# Chlorocebus sabaeus SUZ domain-containing protein (SZRD1)

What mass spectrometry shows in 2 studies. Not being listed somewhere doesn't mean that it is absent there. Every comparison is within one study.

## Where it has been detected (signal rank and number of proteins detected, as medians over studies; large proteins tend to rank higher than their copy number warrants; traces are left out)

- Vero E6 cells (Chlorocebus sabaeus with Severe acute respiratory syndrome coronavirus 2) [rank 3800 of 6100 (1 study)]
- Vero E6 cells [rank 3900 of 6100 (1 study)]
- COS-7 cells [rank 5000 of 7900 (1 study)]